## Metabolites in spent culture supernatant of Akkermansia muciniphila from the mouse gut

Akkermansia muciniphila is an anaerobic gut bacterium that specializes in degrading intestinal mucin. A mouse isolate was grown anaerobically in brain heart infusion broth supplemented with mucin, cysteine, sulfide, hemin and menadione until early plateau phase. The cell-free supernatant was extracted with methanol and analysed by hydrophilic-interaction LC-MS in negative mode.

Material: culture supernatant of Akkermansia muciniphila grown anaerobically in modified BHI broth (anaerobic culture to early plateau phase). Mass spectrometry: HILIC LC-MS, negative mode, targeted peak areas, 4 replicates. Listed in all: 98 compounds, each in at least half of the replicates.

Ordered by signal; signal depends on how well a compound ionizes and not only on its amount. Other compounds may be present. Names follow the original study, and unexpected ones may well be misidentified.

| Rank | Compound | Detected in |
| --- | --- | --- |
| 1 | Succinic acid | 4/4 |
| 2 | Pyroglutamic acid | 4/4 |
| 3 | N-Acetylleucine | 4/4 |
| 4 | Arginine | 4/4 |
| 5 | Glutamic acid | 4/4 |
| 6 | Adenine | 4/4 |
| 7 | Ketoleucine | 4/4 |
| 8 | Hypoxanthine | 4/4 |
| 9 | Uracil | 4/4 |
| 10 | Xanthine | 4/4 |
| 11 | Lysine | 4/4 |
| 12 | Serine | 4/4 |
| 13 | Threonine | 4/4 |
| 14 | N-Acetylphenylalanine | 4/4 |
| 15 | N-Acetylmethionine | 4/4 |
| 16 | Inosine | 4/4 |
| 17 | 3-Methyl-2-oxovaleric acid | 4/4 |
| 18 | Leucine | 4/4 |
| 19 | Histidine | 4/4 |
| 20 | Methionine | 4/4 |
| 21 | Phenylalanine | 4/4 |
| 22 | Tyrosine | 4/4 |
| 23 | Asparagine | 4/4 |
| 24 | N-Acetylserine | 4/4 |
| 25 | Ornithine | 4/4 |
| 26 | Valine | 4/4 |
| 27 | Uridine | 4/4 |
| 28 | Glycerol 3-phosphate | 4/4 |
| 29 | Tryptophan | 4/4 |
| 30 | Carnosine | 4/4 |
| 31 | Aspartic acid | 4/4 |
| 32 | N-Acetylglutamic acid | 4/4 |
| 33 | Glutamine | 3/4 |
| 34 | Taurine | 4/4 |
| 35 | Guanine | 4/4 |
| 36 | Guanosine | 4/4 |
| 37 | N-Acetylalanine | 4/4 |
| 38 | Nicotinic acid | 4/4 |
| 39 | 3-Hydroxybutyric acid | 4/4 |
| 40 | Alanine | 4/4 |
| 41 | Uric acid | 4/4 |
| 42 | Hippuric acid | 4/4 |
| 43 | Creatinine | 4/4 |
| 44 | Pantothenic acid | 4/4 |
| 45 | Adenosine | 4/4 |
| 46 | Creatine | 4/4 |
| 47 | N-Acetylasparagine | 4/4 |
| 48 | cAMP | 4/4 |
| 49 | cGMP | 4/4 |
| 50 | Orotic acid | 4/4 |
| 51 | Xanthosine | 4/4 |
| 52 | 2',3'-Cyclic CMP | 4/4 |
| 53 | Azelaic acid | 4/4 |
| 54 | CMP | 4/4 |
| 55 | Glucose 6-phosphate | 4/4 |
| 56 | N-Acetylcysteine | 4/4 |
| 57 | N-Acetyltryptophan | 4/4 |
| 58 | UMP | 3/4 |
| 59 | Proline | 4/4 |
| 60 | Allantoin | 4/4 |
| 61 | Galactose 1-phosphate | 4/4 |
| 62 | Pyrrole-2-carboxylic acid | 4/4 |
| 63 | Riboflavin | 4/4 |
| 64 | Shikimic acid | 4/4 |
| 65 | AMP | 4/4 |
| 66 | 4-Hydroxybenzoic acid | 4/4 |
| 67 | Maleamic acid | 4/4 |
| 68 | 3-Hydroxybenzoic acid | 4/4 |
| 69 | Biotin | 4/4 |
| 70 | Phosphoserine | 4/4 |
| 71 | Cytidine | 2/4 |
| 72 | Cysteic acid | 4/4 |
| 73 | Indoxyl sulfate | 4/4 |
| 74 | 6-Hydroxynicotinic acid | 4/4 |
| 75 | trans-4-Hydroxyproline | 4/4 |
| 76 | Pterin | 4/4 |
| 77 | 4-Guanidinobutanoic acid | 4/4 |
| 78 | Glucosamine 6-phosphate | 4/4 |
| 79 | Phosphoethanolamine | 4/4 |
| 80 | 12-Hydroxylauric acid | 4/4 |
| 81 | Glutathione | 4/4 |
| 82 | 5-Hydroxylysine | 4/4 |
| 83 | GMP | 2/4 |
| 84 | 10-Hydroxydecanoic acid | 4/4 |
| 85 | dTMP | 4/4 |
| 86 | Ferulic acid | 4/4 |
| 87 | Dihydroxyacetone phosphate | 4/4 |
| 88 | Hypotaurine | 4/4 |
| 89 | Aminoisobutyric acid | 4/4 |
| 90 | Cysteine | 4/4 |
| 91 | IMP | 4/4 |
| 92 | dCMP | 4/4 |
| 93 | Deoxycytidine | 4/4 |
| 94 | Guanidoacetic acid | 4/4 |
| 95 | Indolepyruvic acid | 4/4 |
| 96 | Glucosaminic acid | 3/4 |
| 97 | Glycocholic acid | 3/4 |
| 98 | S-Carboxymethyl-cysteine | 2/4 |

Succinic acid ranks alongside pyroglutamic acid at the top, well above the medium-derived amino acids. Pyroglutamic acid may partly form from glutamine or glutamate during processing. Branched-chain keto acids and several N-acetylated amino acids are also prominent.